I79_010528, Activated RNA polymerase II transcriptional coactivator p15 in Cricetulus griseus [G3HIQ3]

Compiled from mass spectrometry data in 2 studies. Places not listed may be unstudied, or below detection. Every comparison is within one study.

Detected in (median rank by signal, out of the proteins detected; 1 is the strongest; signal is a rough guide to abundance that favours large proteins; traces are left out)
CHO-K1 cells [no. 550 of 5000 (2 studies, 240 to 850)]
CHO-K1GS cells [no. 1300 of 4700 (1 study)]

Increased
non-antibody-producing CHO-K1GS cells grown in shake-flask culture; stationary phase (168 h) vs exponential growth phase (96 h): 1.6× (n=4)